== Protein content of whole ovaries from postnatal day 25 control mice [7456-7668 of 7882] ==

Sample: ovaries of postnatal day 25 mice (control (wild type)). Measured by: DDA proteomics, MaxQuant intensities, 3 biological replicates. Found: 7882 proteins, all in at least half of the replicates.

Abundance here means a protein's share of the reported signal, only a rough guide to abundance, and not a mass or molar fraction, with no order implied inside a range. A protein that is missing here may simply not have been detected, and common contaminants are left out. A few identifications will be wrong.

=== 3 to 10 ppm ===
* Abca2
* Abca8b
* Ablim2
* Abraxas1
* Acaa1b
* Adcy6
* Add2
* Adprm
* Akap5
* Alox12
* Amotl2
* Ap4e1
* Arnt2
* Arrdc3
* Asz1
* Atf6b
* Atp9b
* Atrip
* Axin1
* Bap1
* Bloc1s6
* Blzf1
* Bmi1
* Bmp1
* Cacnb3
* Calca
* Caskin1
* Casp1
* CC038_MOUSE
* Ccnb1
* Cdc42ep3
* Cdk17
* Cdkn1c
* Cdo1
* Cemip2
* Cep350
* Cfap298
* Chac2
* Chd6
* Ckap2
* Clec10a
* Clec11a
* Clk2
* Clspn
* Cntln
* Coro2b
* Cox10
* Csgalnact2
* Csmd1
* Cyb5d2
* Cybb
* Cyp27a1
* Cyp4v2
* Cyp7b1
* Cyth2
* Dffb
* Dgke
* Dhrsx
* Dis3l
* Dtl
* Ecscr
* Ect2
* Eeig2
* Eepd1
* Efnb3
* Enpp6
* Epg5
* Eppk1
* Exoc3l4
* Fam169a
* Fam234b
* Fam76a
* Fcgr1
* Fgfr1
* Fkbp6
* Fkrp
* Foxn3
* Fpgs
* Frmd6
* Galnt16
* Gas2l1
* Gimap8
* Gpat4
* Gsdme
* Heyl
* Hoxc6
* Hs6st2
* Hspb7
* Hus1
* HVM36_MOUSE
* Id3
* Itgam
* Kdm8
* Kif7
* Kifc3
* Klhl13
* Klhl36
* Kmt2a
* Lca5
* Lpcat4
* Lrrc25
* Lsr
* Lyst
* Lztr1
* Maco1
* Maml1
* Megf8
* Mettl17
* Mfsd3
* Mier2
* Msantd4
* Mst1
* Mthfr
* Mtm1
* Mul1
* Mycb
* Myocd
* Myzap
* Ndor1
* Ndufaf8
* Neil1
* Nobox
* Nr0b1
* Nrk
* Nt5m
* Pafah2
* Pex7
* Pheta2
* Phka2
* Phlda3
* Pias1
* Pitpnc1
* Pkhd1l1
* Pklr
* Pla2g12a
* Plekhg5
* Plekhj1
* Plpp6
* Plxna4
* Polg
* Ppp1r13l
* Prkce
* Qprt
* Rab11fip1
* Rasa4
* Raver2
* Rb1
* Rbm43
* Rccd1
* Rdh10
* Rexo1
* Rfxank
* Rgl3
* Rhobtb3
* Rhpn2
* Rin3
* Rpgr
* Rps6kc1
* Rtn1
* Rxra
* Sall2
* Sclt1
* Scmh1
* Slc25a26
* Slc25a45
* Slc27a6
* Slc35b1
* Slfn5
* SMKX_MOUSE
* Sned1
* Sox13
* Stim2
* Strada
* Taf13
* Tbc1d7
* Tceal8
* Tctn1
* Tgfbr2
* Thbs2
* Thbs3
* Timm17a
* Tmem131l
* Tmem135
* Tmem35b
* Tmub2
* Tpgs1
* Trex1
* Trmt44
* Tshz2
* Tshz3
* Ttc39b
* Ttc39c
* Tusc1
* Tyro3
* Tyw3
* Ung
* Urgcp
* Usb1
* Vav2
* Vps54
* Wdr53
* Wdr62
* Wrap73
* Xpa
* Zbtb17
* Zcchc4
* Zfp292
* Zg16
* Znf131
* Znf277
* Znf462
* Znf521
* Znf827